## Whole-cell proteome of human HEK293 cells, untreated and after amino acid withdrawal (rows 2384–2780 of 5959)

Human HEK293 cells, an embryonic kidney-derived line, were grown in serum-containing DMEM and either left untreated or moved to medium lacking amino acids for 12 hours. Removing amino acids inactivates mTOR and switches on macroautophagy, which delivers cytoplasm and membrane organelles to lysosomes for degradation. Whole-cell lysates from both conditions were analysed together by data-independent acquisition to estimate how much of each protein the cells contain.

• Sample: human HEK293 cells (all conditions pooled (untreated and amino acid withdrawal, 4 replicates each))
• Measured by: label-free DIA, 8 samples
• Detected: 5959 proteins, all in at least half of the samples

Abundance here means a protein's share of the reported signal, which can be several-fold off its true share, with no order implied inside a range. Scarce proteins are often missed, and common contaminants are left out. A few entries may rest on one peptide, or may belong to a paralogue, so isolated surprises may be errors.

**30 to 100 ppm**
AARSD1 (Alanyl-tRNA editing protein Aarsd1) [Q9BTE6]; ACAA2 (3-ketoacyl-CoA thiolase, mitochondrial) [P42765]; ACADSB (Short/branched chain specific acyl-CoA dehydrogenase, mitochondrial) [P45954]; ACOT9 (Acyl-coenzyme A thioesterase 9, mitochondrial) [Q9Y305]; ADD3 (Gamma-adducin) [Q9UEY8]; ADGRG4 (Adhesion G-protein coupled receptor G4) [Q8IZF6]; ADI1 (Acireductone dioxygenase) [Q9BV57]; ADO (2-aminoethanethiol dioxygenase) [Q96SZ5]; AKAP1 (A-kinase anchor protein 1, mitochondrial) [Q92667]; AKR1E2 (1,5-anhydro-D-fructose reductase) [Q96JD6]; ANAPC1 (Anaphase-promoting complex subunit 1) [Q9H1A4]; ANAPC4 (Anaphase-promoting complex subunit 4) [Q9UJX5]; ANKHD1 (Ankyrin repeat and KH domain-containing protein 1) [Q8IWZ3]; AP1M1 (AP-1 complex subunit mu-1) [Q9BXS5]; AP2A2 (AP-2 complex subunit alpha-2) [O94973]; APOO (MICOS complex subunit MIC26) [Q9BUR5]; AQR (RNA helicase aquarius) [O60306]; ARAF (Serine/threonine-protein kinase A-Raf) [P10398]; ARFIP2 (Arfaptin-2) [P53365]; ARHGEF1 (Rho guanine nucleotide exchange factor 1) [Q92888]; ARID1B (AT-rich interactive domain-containing protein 1B) [Q8NFD5].
ARIH1 (E3 ubiquitin-protein ligase ARIH1) [Q9Y4X5]; ARIH2 (E3 ubiquitin-protein ligase ARIH2) [O95376]; ARPP19 (cAMP-regulated phosphoprotein 19) [P56211]; ATAD2 (ATPase family AAA domain-containing protein 2) [Q6PL18]; ATP6V0A1 (V-type proton ATPase 116 kDa subunit a 1) [Q93050]; ATP6V0C (V-type proton ATPase 16 kDa proteolipid subunit c) [P27449]; ATPAF1 (ATP synthase mitochondrial F1 complex assembly factor 1) [Q5TC12]; ATXN2 (Ataxin-2) [Q99700]; BCOR (BCL-6 corepressor) [Q6W2J9]; BICD2 (Protein bicaudal D homolog 2) [Q8TD16]; BLOC1S2 (Biogenesis of lysosome-related organelles complex 1 subunit 2) [Q6QNY1]; BRD3 (Bromodomain-containing protein 3) [Q15059]; BUB1 (Mitotic checkpoint serine/threonine-protein kinase BUB1) [O43683]; BUD31 (Protein BUD31 homolog) [P41223]; C9orf78 (Splicing factor C9orf78) [Q9NZ63]; CAMK2D (Calcium/calmodulin-dependent protein kinase type II subunit delta) [Q13557]; CASP3 (Caspase-3) [P42574]; CASP7 (Caspase-7) [P55210]; CCDC47 (PAT complex subunit CCDC47) [Q96A33]; CCNK (Cyclin-K) [O75909]; CCS (Copper chaperone for superoxide dismutase) [O14618].
CD47 (Leukocyte surface antigen CD47) [Q08722]; CDC20 (Cell division cycle protein 20 homolog) [Q12834]; CDC40 (Pre-mRNA-processing factor 17) [O60508]; CDK5RAP3 (CDK5 regulatory subunit-associated protein 3) [Q96JB5]; CDK7 (Cyclin-dependent kinase 7) [P50613]; CDKN2C (Cyclin-dependent kinase 4 inhibitor C) [P42773]; CENPV (Centromere protein V) [Q7Z7K6]; CEP170 (Centrosomal protein of 170 kDa) [Q5SW79]; CHD7 (Chromodomain-helicase-DNA-binding protein 7) [Q9P2D1]; CHD8 (Chromodomain-helicase-DNA-binding protein 8) [Q9HCK8]; CHMP2B (Charged multivesicular body protein 2b) [Q9UQN3]; CHMP3 (Charged multivesicular body protein 3) [Q9Y3E7]; CHRAC1 (Chromatin accessibility complex protein 1) [Q9NRG0]; CKM (Creatine kinase M-type) [P06732]; CLASP2 (CLIP-associating protein 2) [O75122]; CLPX (ATP-dependent clpX-like chaperone, mitochondrial) [O76031]; CMTR1 (Cap-specific mRNA (nucleoside-2'-O-)-methyltransferase 1) [Q8N1G2]; CNPY3 (Protein canopy homolog 3) [Q9BT09]; COA3 (Cytochrome c oxidase assembly factor 3 homolog, mitochondrial) [Q9Y2R0]; COASY (Bifunctional coenzyme A synthase) [Q13057]; COPS7A (COP9 signalosome complex subunit 7a) [Q9UBW8].
CORO1B (Coronin-1B) [Q9BR76]; CTH (Cystathionine gamma-lyase) [P32929]; CTPS2 (CTP synthase 2) [Q9NRF8]; CTR9 (RNA polymerase-associated protein CTR9 homolog) [Q6PD62]; CWC22 (Pre-mRNA-splicing factor CWC22 homolog) [Q9HCG8]; DARS2 (Aspartate--tRNA ligase, mitochondrial) [Q6PI48]; DCAF1 (DDB1- and CUL4-associated factor 1) [Q9Y4B6]; DCXR (L-xylulose reductase) [Q7Z4W1]; DDX51 (ATP-dependent RNA helicase DDX51) [Q8N8A6]; DERL1 (Derlin-1) [Q9BUN8]; DERPC (Decreased expression in renal and prostate cancer protein) [P0CG12]; DHRS4 (Dehydrogenase/reductase SDR family member 4) [Q9BTZ2]; DHRS7 (Dehydrogenase/reductase SDR family member 7) [Q9Y394]; DHX16 (Pre-mRNA-splicing factor ATP-dependent RNA helicase DHX16) [O60231]; DHX37 (Probable ATP-dependent RNA helicase DHX37) [Q8IY37]; DHX40 (Probable ATP-dependent RNA helicase DHX40) [Q8IX18]; DLG1 (Disks large homolog 1) [Q12959]; DLGAP5 (Disks large-associated protein 5) [Q15398]; DMAP1 (DNA methyltransferase 1-associated protein 1) [Q9NPF5]; DNAJC10 (DnaJ homolog subfamily C member 10) [Q8IXB1]; DNAJC11 (DnaJ homolog subfamily C member 11) [Q9NVH1].
DNAJC12 (DnaJ homolog subfamily C member 12) [Q9UKB3]; DNAJC3 (DnaJ homolog subfamily C member 3) [Q13217]; DPF2 (Zinc finger protein ubi-d4) [Q92785]; DPH1 (2-(3-amino-3-carboxypropyl)histidine synthase subunit 1) [Q9BZG8]; DPY30 (Protein dpy-30 homolog) [Q9C005]; DSG2 (Desmoglein-2) [Q14126]; ECI2 (Enoyl-CoA delta isomerase 2) [O75521]; EDC3 (Enhancer of mRNA-decapping protein 3) [Q96F86]; EHD4 (EH domain-containing protein 4) [Q9H223]; EI24 (Etoposide-induced protein 2.4 homolog) [O14681]; ELOF1 (Transcription elongation factor 1 homolog) [P60002]; ELP3 (Elongator complex protein 3) [Q9H9T3]; ELP4 (Elongator complex protein 4) [Q96EB1]; EMC2 (ER membrane protein complex subunit 2) [Q15006]; ERGIC3 (Endoplasmic reticulum-Golgi intermediate compartment protein 3) [Q9Y282]; ERLIN1 (Erlin-1) [O75477]; EXOC4 (Exocyst complex component 4) [Q96A65]; EXOC7 (Exocyst complex component 7) [Q9UPT5]; EXOSC3 (Exosome complex component RRP40) [Q9NQT5]; EYA3 (Protein phosphatase EYA3) [Q99504]; FAM114A2 (Protein FAM114A2) [Q9NRY5].
FAM120A (Constitutive coactivator of PPAR-gamma-like protein 1) [Q9NZB2]; FAM98A (Protein FAM98A) [Q8NCA5]; FBXO30 (F-box only protein 30) [Q8TB52]; FERMT2 (Fermitin family homolog 2) [Q96AC1]; FLII (Protein flightless-1 homolog) [Q13045]; FLYWCH2 (FLYWCH family member 2) [Q96CP2]; FNTA (Protein farnesyltransferase/geranylgeranyltransferase type-1 subunit alpha) [P49354]; FTSJ1 (tRNA (cytidine(32)/guanosine(34)-2'-O)-methyltransferase) [Q9UET6]; GADD45GIP1 (Large ribosomal subunit protein mL64) [Q8TAE8]; GATD1 (Glutamine amidotransferase-like class 1 domain-containing protein 1) [Q8NB37]; GBE1 (1,4-alpha-glucan-branching enzyme) [Q04446]; GBF1 (Golgi-specific brefeldin A-resistance guanine nucleotide exchange factor 1) [Q92538]; GINS2 (DNA replication complex GINS protein PSF2) [Q9Y248]; GIT2 (ARF GTPase-activating protein GIT2) [Q14161]; GMDS (GDP-mannose 4,6 dehydratase) [O60547]; GMPPA (Mannose-1-phosphate guanylyltransferase regulatory subunit alpha) [Q96IJ6]; GMPR2 (GMP reductase 2) [Q9P2T1]; GNA11 (Guanine nucleotide-binding protein subunit alpha-11) [P29992]; GOLGA3 (Golgin subfamily A member 3) [Q08378]; GOLGB1 (Golgin subfamily B member 1) [Q14789]; GPATCH4 (G patch domain-containing protein 4) [Q5T3I0].
GPD1L (Glycerol-3-phosphate dehydrogenase 1-like protein) [Q8N335]; GPN1 (GPN-loop GTPase 1) [Q9HCN4]; GPX8 (Probable glutathione peroxidase 8) [Q8TED1]; GRHL1 (Grainyhead-like protein 1 homolog) [Q9NZI5]; GTF2F2 (General transcription factor IIF subunit 2) [P13984]; GYG1 (Glycogenin-1) [P46976]; GYS1 (Glycogen [starch] synthase, muscle) [P13807]; HACL1 (2-hydroxyacyl-CoA lyase 1) [Q9UJ83]; HDDC3 (Guanosine-3',5'-bis(diphosphate) 3'-pyrophosphohydrolase MESH1) [Q8N4P3]; HEBP1 (Heme-binding protein 1) [Q9NRV9]; HEXIM1 (Protein HEXIM1) [O94992]; HGS (Hepatocyte growth factor-regulated tyrosine kinase substrate) [O14964]; HIBCH (3-hydroxyisobutyryl-CoA hydrolase, mitochondrial) [Q6NVY1]; HPF1 (Histone PARylation factor 1) [Q9NWY4]; IDH3B (Isocitrate dehydrogenase [NAD] subunit beta, mitochondrial) [O43837]; IFT27 (Intraflagellar transport protein 27 homolog) [Q9BW83]; ILVBL (2-hydroxyacyl-CoA lyase 2) [A1L0T0]; INTS10 (Integrator complex subunit 10) [Q9NVR2]; INTS14 (Integrator complex subunit 14) [Q96SY0]; IRF2BPL (Probable E3 ubiquitin-protein ligase IRF2BPL) [Q9H1B7]; ITPA (Inosine triphosphate pyrophosphatase) [Q9BY32].
KIAA1143 (Uncharacterized protein KIAA1143) [Q96AT1]; KIF16B (Kinesin-like protein KIF16B) [Q96L93]; KIF1B (Kinesin-like protein KIF1B) [O60333]; KIF4A (Chromosome-associated kinesin KIF4A) [O95239]; KIFC1 (Kinesin-like protein KIFC1) [Q9BW19]; KLHL11 (Kelch-like protein 11) [Q9NVR0]; KNOP1 (Lysine-rich nucleolar protein 1) [Q1ED39]; KPNA7 (Importin subunit alpha-8) [A9QM74]; LAMC1 (Laminin subunit gamma-1) [P11047]; LAMTOR2 (Ragulator complex protein LAMTOR2) [Q9Y2Q5]; LANCL2 (LanC-like protein 2) [Q9NS86]; LCLAT1 (Lysocardiolipin acyltransferase 1) [Q6UWP7]; LEO1 (RNA polymerase-associated protein LEO1) [Q8WVC0]; LIG1 (DNA ligase 1) [P18858]; LLGL1 (Lethal(2) giant larvae protein homolog 1) [Q15334]; LRWD1 (Leucine-rich repeat and WD repeat-containing protein 1) [Q9UFC0]; LSM14B (Protein LSM14 homolog B) [Q9BX40]; LSM8 (U6 snRNA-associated Sm-like protein LSm8) [O95777]; LYPLAL1 (Lysophospholipase-like protein 1) [Q5VWZ2]; LYSMD1 (LysM and putative peptidoglycan-binding domain-containing protein 1) [Q96S90]; LZIC (Protein LZIC) [Q8WZA0].
LZTFL1 (Leucine zipper transcription factor-like protein 1) [Q9NQ48]; MACF1 (Microtubule-actin cross-linking factor 1, isoforms 1/2/3/4/5) [Q9UPN3]; MACROH2A2 (Core histone macro-H2A.2) [Q9P0M6]; MAP7 (Ensconsin) [Q14244]; MEAF6 (Chromatin modification-related protein MEAF6) [Q9HAF1]; MED1 (Mediator of RNA polymerase II transcription subunit 1) [Q15648]; MEMO1 (Protein MEMO1) [Q9Y316]; METTL3 (N(6)-adenosine-methyltransferase catalytic subunit METTL3) [Q86U44]; MFAP1 (Microfibrillar-associated protein 1) [P55081]; MFN2 (Mitofusin-2) [O95140]; MIER1 (Mesoderm induction early response protein 1) [Q8N108]; MKRN2 (E3 ubiquitin-protein ligase makorin-2) [Q9H000]; MMS19 (MMS19 nucleotide excision repair protein homolog) [Q96T76]; MOB1B/MOB1A (MOB kinase activator 1B) [Q7L9L4]; MON2 (Protein MON2 homolog) [Q7Z3U7]; MORC3 (MORC family CW-type zinc finger protein 3) [Q14149]; MOV10 (Helicase MOV-10) [Q9HCE1]; MPRIP (Myosin phosphatase Rho-interacting protein) [Q6WCQ1]; MRFAP1 (MORF4 family-associated protein 1) [Q9Y605]; MRPL1 (Large ribosomal subunit protein uL1m) [Q9BYD6]; MRPL17 (Large ribosomal subunit protein bL17m) [Q9NRX2].
MRPL19 (Large ribosomal subunit protein bL19m) [P49406]; MRPL3 (Large ribosomal subunit protein uL3m) [P09001]; MRPL37 (Large ribosomal subunit protein mL37) [Q9BZE1]; MRPL38 (Large ribosomal subunit protein mL38) [Q96DV4]; MRPL39 (Large ribosomal subunit protein mL39) [Q9NYK5]; MRPL41 (Large ribosomal subunit protein mL41) [Q8IXM3]; MRPS14 (Small ribosomal subunit protein uS14m) [O60783]; MRPS17 (Small ribosomal subunit protein uS17m) [Q9Y2R5]; MRPS18B (Small ribosomal subunit protein mS40) [Q9Y676]; MRPS25 (Small ribosomal subunit protein mS25) [P82663]; MRPS27 (Small ribosomal subunit protein mS27) [Q92552]; MRPS31 (Small ribosomal subunit protein mS31) [Q92665]; MRPS34 (Small ribosomal subunit protein mS34) [P82930]; MRPS5 (Small ribosomal subunit protein uS5m) [P82675]; MRPS9 (Small ribosomal subunit protein uS9m) [P82933]; MSH3 (DNA mismatch repair protein Msh3) [P20585]; MTPAP (Poly(A) RNA polymerase, mitochondrial) [Q9NVV4]; MTX1 (Metaxin-1) [Q13505]; MYH14 (Myosin-14) [Q7Z406]; NAA40 (N-alpha-acetyltransferase 40) [Q86UY6]; NCAPG2 (Condensin-2 complex subunit G2) [Q86XI2].
NCBP3 (Nuclear cap-binding protein subunit 3) [Q53F19]; NDUFA2 (NADH dehydrogenase [ubiquinone] 1 alpha subcomplex subunit 2) [O43678]; NDUFB1 (NADH dehydrogenase [ubiquinone] 1 beta subcomplex subunit 1) [O75438]; NDUFB3 (NADH dehydrogenase [ubiquinone] 1 beta subcomplex subunit 3) [O43676]; NDUFB4 (NADH dehydrogenase [ubiquinone] 1 beta subcomplex subunit 4) [O95168]; NDUFC2 (NADH dehydrogenase [ubiquinone] 1 subunit C2) [O95298]; NDUFS8 (NADH dehydrogenase [ubiquinone] iron-sulfur protein 8, mitochondrial) [O00217]; NDUFV3 (NADH dehydrogenase [ubiquinone] flavoprotein 3, mitochondrial) [P56181]; NEK9 (Serine/threonine-protein kinase Nek9) [Q8TD19]; NELFB (Negative elongation factor B) [Q8WX92]; NFATC2IP (NFATC2-interacting protein) [Q8NCF5]; NIBAN2 (Protein Niban 2) [Q96TA1]; NIF3L1 (NIF3-like protein 1) [Q9GZT8]; NKAP (NF-kappa-B-activating protein) [Q8N5F7]; NLN (Neurolysin, mitochondrial) [Q9BYT8]; NNT (NAD(P) transhydrogenase, mitochondrial) [Q13423]; NOC3L (Nucleolar complex protein 3 homolog) [Q8WTT2]; NSRP1 (Nuclear speckle splicing regulatory protein 1) [Q9H0G5]; NSUN5 (28S rRNA (cytosine-C(5))-methyltransferase) [Q96P11]; NTMT1 (N-terminal Xaa-Pro-Lys N-methyltransferase 1) [Q9BV86]; NUBP2 (Cytosolic Fe-S cluster assembly factor NUBP2) [Q9Y5Y2].
NUDT3 (Diphosphoinositol polyphosphate phosphohydrolase 1) [O95989]; NUF2 (Kinetochore protein Nuf2) [Q9BZD4]; NVL (Nuclear valosin-containing protein-like) [O15381]; OBSL1 (Obscurin-like protein 1) [O75147]; OGFR (Opioid growth factor receptor) [Q9NZT2]; ORC4 (Origin recognition complex subunit 4) [O43929]; OSBPL11 (Oxysterol-binding protein-related protein 11) [Q9BXB4]; OTUD6B (Deubiquitinase OTUD6B) [Q8N6M0]; PAK1IP1 (p21-activated protein kinase-interacting protein 1) [Q9NWT1]; PAWR (PRKC apoptosis WT1 regulator protein) [Q96IZ0]; PAXX (Protein PAXX) [Q9BUH6]; PCBD1 (Pterin-4-alpha-carbinolamine dehydratase) [P61457]; PCF11 (Pre-mRNA cleavage complex 2 protein Pcf11) [O94913]; PCYOX1 (Prenylcysteine oxidase 1) [Q9UHG3]; PDHX (Pyruvate dehydrogenase protein X component, mitochondrial) [O00330]; PDLIM7 (PDZ and LIM domain protein 7) [Q9NR12]; PDRG1 (p53 and DNA damage-regulated protein 1) [Q9NUG6]; PITPNA (Phosphatidylinositol transfer protein alpha isoform) [Q00169]; PLBD2 (Putative phospholipase B-like 2) [Q8NHP8]; PLCG1 (1-phosphatidylinositol 4,5-bisphosphate phosphodiesterase gamma-1) [P19174]; PNISR (Arginine/serine-rich protein PNISR) [Q8TF01].
PNKP (Bifunctional polynucleotide phosphatase/kinase) [Q96T60]; POP4 (Ribonuclease P protein subunit p29) [O95707]; PPCS (Phosphopantothenate--cysteine ligase) [Q9HAB8]; PPM1A (Protein phosphatase 1A) [P35813]; PPM1B (Protein phosphatase 1B) [O75688]; PPP1R10 (Serine/threonine-protein phosphatase 1 regulatory subunit 10) [Q96QC0]; PPP2R5C (Serine/threonine-protein phosphatase 2A 56 kDa regulatory subunit gamma isoform) [Q13362]; PPP6C (Serine/threonine-protein phosphatase 6 catalytic subunit) [O00743]; PRCC (Proline-rich protein PRCC) [Q92733]; PRKAA1 (5'-AMP-activated protein kinase catalytic subunit alpha-1) [Q13131]; PRKAG1 (5'-AMP-activated protein kinase subunit gamma-1) [P54619]; PRKRA (Interferon-inducible double-stranded RNA-dependent protein kinase activator A) [O75569]; PTCD3 (Small ribosomal subunit protein mS39) [Q96EY7]; PTGFRN (Prostaglandin F2 receptor negative regulator) [Q9P2B2]; PTPN23 (Tyrosine-protein phosphatase non-receptor type 23) [Q9H3S7]; PYCR1 (Pyrroline-5-carboxylate reductase 1, mitochondrial) [P32322]; QTRT2 (Queuine tRNA-ribosyltransferase accessory subunit 2) [Q9H974]; RAB10 (Ras-related protein Rab-10) [P61026]; RAB13 (Ras-related protein Rab-13) [P51153]; RAB3GAP1 (Rab3 GTPase-activating protein catalytic subunit) [Q15042]; RAB3GAP2 (Rab3 GTPase-activating protein non-catalytic subunit) [Q9H2M9].
RABGGTA (Geranylgeranyl transferase type-2 subunit alpha) [Q92696]; RADX (RPA-related protein RADX) [Q6NSI4]; RAP2B (Ras-related protein Rap-2b) [P61225]; RBM27 (RNA-binding protein 27) [Q9P2N5]; RBM38 (RNA-binding protein 38) [Q9H0Z9]; RBM5 (RNA-binding protein 5) [P52756]; RCOR1 (REST corepressor 1) [Q9UKL0]; RHOT2 (Mitochondrial Rho GTPase 2) [Q8IXI1]; RIDA (2-iminobutanoate/2-iminopropanoate deaminase) [P52758]; RIMOC1 (RAB7A-interacting MON1-CCZ1 complex subunit 1) [A6NDU8]; RING1 (E3 ubiquitin-protein ligase RING1) [Q06587]; RNF20 (E3 ubiquitin-protein ligase BRE1A) [Q5VTR2]; ROCK2 (Rho-associated protein kinase 2) [O75116]; RPF2 (Ribosome production factor 2 homolog) [Q9H7B2]; RPP30 (Ribonuclease P protein subunit p30) [P78346]; RRAGA (Ras-related GTP-binding protein A) [Q7L523]; RRAGC/RRAGD (Ras-related GTP-binding protein C) [Q9HB90]; RRAS2 (Ras-related protein R-Ras2) [P62070]; RRBP1 (Ribosome-binding protein 1) [Q9P2E9]; RSF1 (Remodeling and spacing factor 1) [Q96T23]; RSU1 (Ras suppressor protein 1) [Q15404].
SAMM50 (Sorting and assembly machinery component 50 homolog) [Q9Y512]; SARS2 (Serine--tRNA ligase, mitochondrial) [Q9NP81]; SBNO1 (Protein strawberry notch homolog 1) [A3KN83]; SCAMP1 (Secretory carrier-associated membrane protein 1) [O15126]; SCARB2 (Lysosome membrane protein 2) [Q14108]; SDAD1 (Protein SDA1 homolog) [Q9NVU7]; SEC61A1 (Protein transport protein Sec61 subunit alpha isoform 1) [P61619]; SEC63 (Translocation protein SEC63 homolog) [Q9UGP8]; SERPINB6 (Serpin B6) [P35237]; SETD7 (Histone-lysine N-methyltransferase SETD7) [Q8WTS6]; SFSWAP (Splicing factor, suppressor of white-apricot homolog) [Q12872]; SHPK (Sedoheptulokinase) [Q9UHJ6]; SIN3A (Paired amphipathic helix protein Sin3a) [Q96ST3]; SIRT1 (NAD-dependent protein deacetylase sirtuin-1) [Q96EB6]; SKIC3 (Superkiller complex protein 3) [Q6PGP7]; SLC25A12 (Electrogenic aspartate/glutamate antiporter SLC25A12, mitochondrial) [O75746]; SLC27A4 (Long-chain fatty acid transport protein 4) [Q6P1M0]; SLC30A1 (Proton-coupled zinc antiporter SLC30A1) [Q9Y6M5]; SLC35A4 (SLC35A4 upstream open reading frame protein) [L0R6Q1]; SLC6A15 (Sodium-dependent neutral amino acid transporter B(0)AT2) [Q9H2J7]; SLTM (SAFB-like transcription modulator) [Q9NWH9].
SMAD2 (Mothers against decapentaplegic homolog 2) [Q15796]; SMAP2 (Stromal membrane-associated protein 2) [Q8WU79]; SMARCAD1 (SWI/SNF-related matrix-associated actin-dependent regulator of chromatin subfamily A containing DEAD/H box 1) [Q9H4L7]; SMARCC2 (SWI/SNF complex subunit SMARCC2) [Q8TAQ2]; SNAP23 (Synaptosomal-associated protein 23) [O00161]; SNAPIN (SNARE-associated protein Snapin) [O95295]; SNX1 (Sorting nexin-1) [Q13596]; SPCS3 (Signal peptidase complex subunit 3) [P61009]; SPDL1 (Protein Spindly) [Q96EA4]; SPTLC1 (Serine palmitoyltransferase 1) [O15269]; STAT3 (Signal transducer and activator of transcription 3) [P40763]; STEAP3 (Metalloreductase STEAP3) [Q658P3]; STRN4 (Striatin-4) [Q9NRL3]; STT3B (Dolichyl-diphosphooligosaccharide--protein glycosyltransferase subunit STT3B) [Q8TCJ2]; STX4 (Syntaxin-4) [Q12846]; SUMF2 (Inactive C-alpha-formylglycine-generating enzyme 2) [Q8NBJ7]; TAOK2 (Serine/threonine-protein kinase TAO2) [Q9UL54]; TARS2 (Threonine--tRNA ligase, mitochondrial) [Q9BW92]; TASOR (Protein TASOR) [Q9UK61]; TBC1D10B (TBC1 domain family member 10B) [Q4KMP7]; TBC1D23 (TBC1 domain family member 23) [Q9NUY8].
TBCD (Tubulin-specific chaperone D) [Q9BTW9]; TBCE (Tubulin-specific chaperone E) [Q15813]; THOC5 (THO complex subunit 5) [Q13769]; TIMM23 (Mitochondrial import inner membrane translocase subunit Tim23) [O14925]; TIMM9 (Mitochondrial import inner membrane translocase subunit Tim9) [Q9Y5J7]; TK1 (Thymidine kinase, cytosolic) [P04183]; TM9SF3 (Transmembrane 9 superfamily member 3) [Q9HD45]; TMED4 (Transmembrane emp24 domain-containing protein 4) [Q7Z7H5]; TMEM11 (Transmembrane protein 11, mitochondrial) [P17152]; TMEM160 (Transmembrane protein 160) [Q9NX00]; TMEM167A (Protein kish-A) [Q8TBQ9]; TMEM43 (Transmembrane protein 43) [Q9BTV4]; TNKS1BP1 (182 kDa tankyrase-1-binding protein) [Q9C0C2]; TOE1 (Target of EGR1 protein 1) [Q96GM8]; TOLLIP (Toll-interacting protein) [Q9H0E2]; TOMM5 (Mitochondrial import receptor subunit TOM5 homolog) [Q8N4H5]; TOMM6 (Mitochondrial import receptor subunit TOM6 homolog) [Q96B49]; TRANK1 (TPR and ankyrin repeat-containing protein 1) [O15050]; TRAPPC5 (Trafficking protein particle complex subunit 5) [Q8IUR0]; TRIM33 (E3 ubiquitin-protein ligase TRIM33) [Q9UPN9]; TRMT2A (tRNA (uracil-5-)-methyltransferase homolog A) [Q8IZ69].
TRPS1 (Zinc finger transcription factor Trps1) [Q9UHF7]; TSPYL1 (Testis-specific Y-encoded-like protein 1) [Q9H0U9]; TSSC4 (U5 small nuclear ribonucleoprotein TSSC4) [Q9Y5U2]; TTN (Titin) [Q8WZ42]; TUBGCP2 (Gamma-tubulin complex component 2) [Q9BSJ2]; UBE2R2 (Ubiquitin-conjugating enzyme E2 R2) [Q712K3]; UBE3C (Ubiquitin-protein ligase E3C) [Q15386]; UBE4B (Ubiquitin conjugation factor E4 B) [O95155]; UFD1 (Ubiquitin recognition factor in ER-associated degradation protein 1) [Q92890]; UPF3B (Regulator of nonsense transcripts 3B) [Q9BZI7]; UQCRB (Cytochrome b-c1 complex subunit 7) [P14927]; UQCRC1 (Cytochrome b-c1 complex subunit 1, mitochondrial) [P31930]; USP19 (Ubiquitin carboxyl-terminal hydrolase 19) [O94966]; USP22 (Ubiquitin carboxyl-terminal hydrolase 22) [Q9UPT9]; USP24 (Ubiquitin carboxyl-terminal hydrolase 24) [Q9UPU5]; USP48 (Ubiquitin carboxyl-terminal hydrolase 48) [Q86UV5]; UTP20 (Small subunit processome component 20 homolog) [O75691]; VAMP3 (Vesicle-associated membrane protein 3) [Q15836]; VCPIP1 (Deubiquitinating protein VCPIP1) [Q96JH7]; VPS11 (Vacuolar protein sorting-associated protein 11 homolog) [Q9H270]; VPS25 (Vacuolar protein-sorting-associated protein 25) [Q9BRG1].
VPS45 (Vacuolar protein sorting-associated protein 45) [Q9NRW7]; VPS72 (Vacuolar protein sorting-associated protein 72 homolog) [Q15906]; WASL (Actin nucleation-promoting factor WASL) [O00401]; WDR11 (WD repeat-containing protein 11) [Q9BZH6]; WDR46 (WD repeat-containing protein 46) [O15213]; WDR48 (WD repeat-containing protein 48) [Q8TAF3]; WRNIP1 (ATPase WRNIP1) [Q96S55]; WTAP (Pre-mRNA-splicing regulator WTAP) [Q15007]; XAB2 (Pre-mRNA-splicing factor SYF1) [Q9HCS7]; YEATS4 (YEATS domain-containing protein 4) [O95619]; YOD1 (Ubiquitin thioesterase OTU1) [Q5VVQ6]; YTHDC1 (YTH domain-containing protein 1) [Q96MU7]; YTHDF1 (YTH domain-containing family protein 1) [Q9BYJ9]; ZC3HC1 (Zinc finger C3HC-type protein 1) [Q86WB0]; ZFP91 (E3 ubiquitin-protein ligase ZFP91) [Q96JP5]; ZMAT2 (Zinc finger matrin-type protein 2) [Q96NC0]; ZNF428 (Zinc finger protein 428) [Q96B54]; ZNF622 (Cytoplasmic 60S subunit biogenesis factor ZNF622) [Q969S3]; ZNHIT6 (Box C/D snoRNA protein 1) [Q9NWK9].